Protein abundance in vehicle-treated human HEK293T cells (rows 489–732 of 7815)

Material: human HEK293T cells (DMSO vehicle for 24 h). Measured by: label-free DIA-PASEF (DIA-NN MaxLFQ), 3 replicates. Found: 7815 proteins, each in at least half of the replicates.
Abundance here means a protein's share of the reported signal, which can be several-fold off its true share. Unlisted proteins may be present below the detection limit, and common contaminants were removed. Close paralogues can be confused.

Phenylalanine--tRNA ligase beta subunit (FARSB): 0.047%; Creatine kinase U-type, mitochondrial (CKMT1A): 0.047%; Leukotriene A-4 hydrolase (LTA4H): 0.047%; Signal recognition particle receptor subunit beta (SRPRB): 0.047%; Transportin-1 (TNPO1): 0.047%; Large ribosomal subunit protein uL16 (RPL10): 0.047%; Mitotic checkpoint protein BUB3 (BUB3): 0.047%; Ras-related protein Rab-11A (RAB11A): 0.047%; Ribosome biogenesis protein BRX1 homolog (BRIX1): 0.047%; Activator of 90 kDa heat shock protein ATPase homolog 1 (AHSA1): 0.046%; Membrane-associated progesterone receptor component 2 (PGRMC2): 0.046%; CTP synthase 1 (CTPS1): 0.046%; DNA topoisomerase 2-alpha (TOP2A): 0.046%; Insulin receptor substrate 4 (IRS4): 0.046%; Eukaryotic translation initiation factor 3 subunit L (EIF3L): 0.046%; Heat shock 70 kDa protein 6 (HSPA6): 0.046%; Protein DEK (DEK): 0.046%; Vesicle-trafficking protein SEC22b (SEC22B): 0.046%; Emerin (EMD): 0.046%; SR-related and CTD-associated factor 8 (SCAF8): 0.046%; Condensin complex subunit 1 (NCAPD2): 0.046%; ATP-dependent RNA helicase DDX39A (DDX39A): 0.046%; 26S proteasome non-ATPase regulatory subunit 11 (PSMD11): 0.045%; RNA-binding protein RO60 (RO60): 0.045%; Nucleoprotein TPR (TPR): 0.045%; Phosphatidylinositol-3-phosphatase SAC1 (SACM1L): 0.045%; Aldehyde dehydrogenase X, mitochondrial (ALDH1B1): 0.045%; Talin-1 (TLN1): 0.045%; Mitochondrial import inner membrane translocase subunit TIM44 (TIMM44): 0.045%; Acetyl-CoA acetyltransferase, cytosolic (ACAT2): 0.045%.
Serine/threonine-protein phosphatase 2A catalytic subunit beta isoform (PPP2CB/PPP2CA): 0.045%; DNA repair nuclease/redox regulator APEX1 (APEX1): 0.045%; BTB/POZ domain-containing protein KCTD12 (KCTD12): 0.044%; Probable ATP-dependent RNA helicase DDX6 (DDX6): 0.044%; Far upstream element-binding protein 2 (KHSRP): 0.044%; Reticulon-4 (RTN4): 0.044%; Lactoylglutathione lyase (GLO1): 0.044%; Erlin-2 (ERLIN2): 0.044%; Large ribosomal subunit protein eL27 (RPL27): 0.044%; NADH dehydrogenase [ubiquinone] iron-sulfur protein 7, mitochondrial (NDUFS7): 0.044%; Small ribosomal subunit protein mS29 (DAP3): 0.044%; Nuclear pore complex protein Nup93 (NUP93): 0.044%; Serine/arginine-rich splicing factor 10 (SRSF10): 0.044%; mRNA turnover protein 4 homolog (MRTO4): 0.044%; 26S proteasome regulatory subunit 10B (PSMC6): 0.044%; 26S proteasome non-ATPase regulatory subunit 7 (PSMD7): 0.044%; Vacuolar protein sorting-associated protein 4A (VPS4A): 0.044%; 28S rRNA (cytosine(4447)-C(5))-methyltransferase (NOP2): 0.043%; Enoyl-CoA delta isomerase 1, mitochondrial (ECI1): 0.043%; Trifunctional purine biosynthetic protein adenosine-3 (GART): 0.043%; Putative small nuclear ribonucleoprotein G-like protein 15 (SNRPGP15/SNRPG): 0.043%; RNA-binding protein 14 (RBM14): 0.043%; Microtubule-associated protein 4 (MAP4): 0.043%; Acylglycerol kinase, mitochondrial (AGK): 0.043%; Glutaredoxin-3 (GLRX3): 0.043%; Alpha-galactosidase A (GLA): 0.043%; Actin-related protein 3 (ACTR3): 0.043%; Ran GTPase-activating protein 1 (RANGAP1): 0.042%; Transgelin-2 (TAGLN2): 0.042%; DNA replication licensing factor MCM6 (MCM6): 0.042%.
Cytoskeleton-associated protein 4 (CKAP4): 0.042%; Small ribosomal subunit protein eS17 (RPS17): 0.042%; Nucleolar protein 58 (NOP58): 0.042%; Eukaryotic translation initiation factor 4 gamma 2 (EIF4G2): 0.042%; 26S proteasome non-ATPase regulatory subunit 12 (PSMD12): 0.042%; tRNA methyltransferase 10 homolog C (TRMT10C): 0.042%; Pre-mRNA-processing factor 19 (PRPF19): 0.042%; Nucleolar and coiled-body phosphoprotein 1 (NOLC1): 0.042%; Serine/arginine-rich splicing factor 9 (SRSF9): 0.042%; GTP-binding protein 4 (GTPBP4): 0.042%; Insulin-like growth factor 2 mRNA-binding protein 3 (IGF2BP3): 0.042%; Isocitrate dehydrogenase [NAD] subunit alpha, mitochondrial (IDH3A): 0.042%; Alpha-aminoadipic semialdehyde dehydrogenase (ALDH7A1): 0.042%; Insulin-degrading enzyme (IDE): 0.042%; 26S proteasome regulatory subunit 7 (PSMC2): 0.041%; ADP-sugar pyrophosphatase (NUDT5): 0.041%; Small ribosomal subunit protein eS24 (RPS24): 0.041%; Ras-related protein Rab-1A (RAB1A): 0.041%; DNA topoisomerase 1 (TOP1): 0.041%; Putative RNA-binding protein Luc7-like 2 (LUC7L2): 0.041%; 26S proteasome non-ATPase regulatory subunit 2 (PSMD2): 0.041%; 26S proteasome regulatory subunit 8 (PSMC5): 0.041%; ATP-dependent 6-phosphofructokinase, platelet type (PFKP): 0.041%; High affinity cationic amino acid transporter 1 (SLC7A1): 0.041%; Protein enabled homolog (ENAH): 0.041%; Tricarboxylate transport protein, mitochondrial (SLC25A1): 0.041%; Protein transport protein Sec23B (SEC23B): 0.04%; Peptidyl-prolyl cis-trans isomerase F, mitochondrial (PPIF): 0.04%; Eukaryotic translation initiation factor 3 subunit M (EIF3M): 0.04%; Tropomyosin alpha-3 chain (TPM3): 0.04%.
Carbonyl reductase [NADPH] 1 (CBR1): 0.04%; ATP-dependent Clp protease proteolytic subunit, mitochondrial (CLPP): 0.04%; M-phase phosphoprotein 8 (MPHOSPH8): 0.04%; PRA1 family protein 3 (ARL6IP5): 0.04%; Far upstream element-binding protein 1 (FUBP1): 0.04%; Peptidyl-prolyl cis-trans isomerase H (PPIH): 0.04%; Ras GTPase-activating-like protein IQGAP1 (IQGAP1): 0.039%; Importin-7 (IPO7): 0.039%; ADP-ribosylation factor 4 (ARF4): 0.039%; Cytochrome c oxidase subunit 4 isoform 1, mitochondrial (COX4I1): 0.039%; Probable rRNA-processing protein EBP2 (EBNA1BP2): 0.039%; 6-phosphogluconolactonase (PGLS): 0.039%; Aldo-keto reductase family 1 member B1 (AKR1B1): 0.039%; Succinate dehydrogenase [ubiquinone] iron-sulfur subunit, mitochondrial (SDHB): 0.039%; TAR DNA-binding protein 43 (TARDBP): 0.039%; Sorting and assembly machinery component 50 homolog (SAMM50): 0.039%; 7-dehydrocholesterol reductase (DHCR7): 0.039%; Pinin (PNN): 0.039%; Polyadenylate-binding protein 2 (PABPN1): 0.039%; Eukaryotic peptide chain release factor GTP-binding subunit ERF3A (GSPT1): 0.039%; Methionine--tRNA ligase, cytoplasmic (MARS1): 0.039%; Mannose-1-phosphate guanylyltransferase catalytic subunit beta (GMPPB): 0.039%; RNA-binding protein EWS (EWSR1): 0.039%; Large ribosomal subunit protein eL33 (RPL35A): 0.039%; C-terminal-binding protein 1 (CTBP1): 0.039%; Golgin subfamily B member 1 (GOLGB1): 0.038%; Transferrin receptor protein 1 (TFRC): 0.038%; Heat shock protein 105 kDa (HSPH1): 0.038%; Lon protease homolog, mitochondrial (LONP1): 0.038%; ER membrane protein complex subunit 1 (EMC1): 0.038%.
Secretory carrier-associated membrane protein 3 (SCAMP3): 0.038%; Flap endonuclease 1 (FEN1): 0.038%; Band 4.1-like protein 2 (EPB41L2): 0.038%; Histone acetyltransferase type B catalytic subunit (HAT1): 0.038%; Mitochondrial import inner membrane translocase subunit TIM50 (TIMM50): 0.038%; Acyl-coenzyme A thioesterase 13 (ACOT13): 0.038%; Dolichyl-diphosphooligosaccharide--protein glycosyltransferase subunit STT3A (STT3A): 0.038%; 4-trimethylaminobutyraldehyde dehydrogenase (ALDH9A1): 0.038%; Four and a half LIM domains protein 1 (FHL1): 0.038%; Tyrosine-protein kinase CSK (CSK): 0.038%; Electron transfer flavoprotein subunit beta (ETFB): 0.038%; Coatomer subunit gamma-2 (COPG2): 0.038%; Exosome RNA helicase MTR4 (MTREX): 0.038%; Pumilio homolog 3 (PUM3): 0.038%; Ubiquitin-associated protein 2-like (UBAP2L): 0.038%; Large ribosomal subunit protein eL32 (RPL32): 0.038%; Chromodomain-helicase-DNA-binding protein 4 (CHD4): 0.038%; SWI/SNF-related matrix-associated actin-dependent regulator of chromatin subfamily A member 5 (SMARCA5): 0.038%; Cystathionine gamma-lyase (CTH): 0.038%; Heterogeneous nuclear ribonucleoprotein A0 (HNRNPA0): 0.037%; Glyoxalase domain-containing protein 4 (GLOD4): 0.037%; Zinc phosphodiesterase ELAC protein 2 (ELAC2): 0.037%; Xaa-Pro dipeptidase (PEPD): 0.037%; Electrogenic aspartate/glutamate antiporter SLC25A12, mitochondrial (SLC25A12): 0.037%; ATPase family gene 2 protein homolog A (AFG2A): 0.037%; Oxygen-dependent coproporphyrinogen-III oxidase, mitochondrial (CPOX): 0.037%; Protein mago nashi homolog (MAGOH/MAGOHB): 0.037%; NAD(P)H-hydrate epimerase (NAXE): 0.037%; Thyroid hormone receptor-associated protein 3 (THRAP3): 0.037%; DNA-directed RNA polymerases I, II, and III subunit RPABC3 (POLR2H): 0.037%.
26S proteasome regulatory subunit 4 (PSMC1): 0.037%; Histidine--tRNA ligase, mitochondrial (HARS2): 0.037%; HEAT repeat-containing protein 1 (HEATR1): 0.037%; Phosphoribosylformylglycinamidine synthase (PFAS): 0.037%; Basigin (BSG): 0.036%; Choline/ethanolaminephosphotransferase 1 (CEPT1): 0.036%; Elongation factor Ts, mitochondrial (TSFM): 0.036%; THO complex subunit 3 (THOC3): 0.036%; Mitochondrial proton/calcium exchanger protein (LETM1): 0.036%; Oligosaccharyltransferase complex subunit OSTC (OSTC): 0.036%; Delta(3,5)-Delta(2,4)-dienoyl-CoA isomerase, mitochondrial (ECH1): 0.036%; Isocitrate dehydrogenase [NAD] subunit beta, mitochondrial (IDH3B): 0.036%; Delta(14)-sterol reductase LBR (LBR): 0.036%; Programmed cell death 6-interacting protein (PDCD6IP): 0.036%; U6 snRNA-associated Sm-like protein LSm2 (LSM2): 0.036%; Mitochondrial 2-oxoglutarate/malate carrier protein (SLC25A11): 0.036%; MYG1 exonuclease (MYG1): 0.036%; ADP-ribosylation factor-like protein 3 (ARL3): 0.036%; Acyl-coenzyme A thioesterase 9, mitochondrial (ACOT9): 0.036%; Nucleolar protein 56 (NOP56): 0.035%; CUGBP Elav-like family member 1 (CELF1): 0.035%; ATP synthase peripheral stalk subunit b, mitochondrial (ATP5PB): 0.035%; Heterogeneous nuclear ribonucleoprotein U-like protein 2 (HNRNPUL2): 0.035%; Histone deacetylase 1 (HDAC1): 0.035%; Splicing factor 3A subunit 3 (SF3A3): 0.035%; DNA-directed RNA polymerases I and III subunit RPAC1 (POLR1C): 0.035%; Glycine cleavage system H protein, mitochondrial (GCSH): 0.035%; Ribosome production factor 2 homolog (RPF2): 0.035%; Exosome complex exonuclease RRP44 (DIS3): 0.035%; Mitogen-activated protein kinase 3 (MAPK3): 0.035%.
Metastasis-associated protein MTA2 (MTA2): 0.035%; DNA replication licensing factor MCM7 (MCM7): 0.035%; Ras-related protein Rab-6A (RAB6A): 0.035%; Beta-catenin-like protein 1 (CTNNBL1): 0.035%; Dolichol-phosphate mannosyltransferase subunit 1 (DPM1): 0.035%; Isoleucine--tRNA ligase, mitochondrial (IARS2): 0.035%; Phosphatidylinositol transfer protein beta isoform (PITPNB): 0.035%; Endoplasmic reticulum resident protein 29 (ERP29): 0.035%; Cancer-related nucleoside-triphosphatase (NTPCR): 0.035%; Structural maintenance of chromosomes protein 1A (SMC1A): 0.035%; Cystathionine beta-synthase (CBS): 0.035%; Cell division control protein 42 homolog (CDC42): 0.034%; Farnesyl pyrophosphate synthase (FDPS): 0.034%; Large ribosomal subunit protein uL23 (RPL23A): 0.034%; Protein FAM98A (FAM98A): 0.034%; Ubiquitin-conjugating enzyme E2 N (UBE2N): 0.034%; FAS-associated factor 2 (FAF2): 0.034%; Eukaryotic translation initiation factor 3 subunit D (EIF3D): 0.034%; RNA-binding protein 8A (RBM8A): 0.034%; Sorting nexin-2 (SNX2): 0.034%; U3 small nucleolar ribonucleoprotein protein IMP3 (IMP3): 0.034%; Sideroflexin-1 (SFXN1): 0.034%; NADH dehydrogenase [ubiquinone] iron-sulfur protein 2, mitochondrial (NDUFS2): 0.034%; Ras-related protein Rab-5C (RAB5C): 0.034%; Proteasome subunit beta type-4 (PSMB4): 0.034%; Poly(U)-binding-splicing factor PUF60 (PUF60): 0.034%; Ribonucleoside-diphosphate reductase large subunit (RRM1): 0.034%; Very-long-chain enoyl-CoA reductase (TECR): 0.034%; Peroxiredoxin-5, mitochondrial (PRDX5): 0.034%; Proteasome adapter and scaffold protein ECM29 (ECPAS): 0.034%.
E3 ubiquitin-protein ligase HUWE1 (HUWE1): 0.034%; Vinculin (VCL): 0.034%; Exosome complex component MTR3 (EXOSC6): 0.034%; Small ribosomal subunit protein uS9m (MRPS9): 0.034%; Destrin (DSTN): 0.034%; Histone H1.10 (H1-10): 0.034%; Nucleolar transcription factor 1 (UBTF): 0.033%; Replication protein A 32 kDa subunit (RPA2): 0.033%; ATP-binding cassette sub-family F member 2 (ABCF2): 0.033%; Importin subunit alpha-4 (KPNA3): 0.033%; SUMO-activating enzyme subunit 2 (UBA2): 0.033%; Actin-related protein 2 (ACTR2): 0.033%; Ribosomal protein uL30-like (RPL7L1): 0.033%; SWI/SNF complex subunit SMARCC1 (SMARCC1): 0.033%; Small ribosomal subunit protein mS27 (MRPS27): 0.033%; MICOS complex subunit MIC60 (IMMT): 0.033%; Dolichyl-diphosphooligosaccharide--protein glycosyltransferase subunit STT3B (STT3B): 0.033%; Clathrin interactor 1 (CLINT1): 0.033%; Alpha-soluble NSF attachment protein (NAPA): 0.033%; L-aminoadipate-semialdehyde dehydrogenase-phosphopantetheinyl transferase (AASDHPPT): 0.033%; Tropomyosin alpha-1 chain (TPM1): 0.033%; Serine/threonine-protein kinase 26 (STK26): 0.033%; Corrinoid adenosyltransferase MMAB (MMAB): 0.033%; Replication protein A 14 kDa subunit (RPA3): 0.033%; Guanine nucleotide-binding protein-like 3 (GNL3): 0.033%; General transcription factor IIF subunit 2 (GTF2F2): 0.033%; Peptidyl-prolyl cis-trans isomerase-like 1 (PPIL1): 0.033%; Glycylpeptide N-tetradecanoyltransferase 1 (NMT1): 0.033%; Eukaryotic translation initiation factor 3 subunit H (EIF3H): 0.033%; Heat shock 70 kDa protein 4L (HSPA4L): 0.033%.
Electrogenic aspartate/glutamate antiporter SLC25A13, mitochondrial (SLC25A13): 0.033%; Ragulator complex protein LAMTOR1 (LAMTOR1): 0.033%; BRCA2 and CDKN1A-interacting protein (BCCIP): 0.032%; Suppressor of SWI4 1 homolog (PPAN): 0.032%.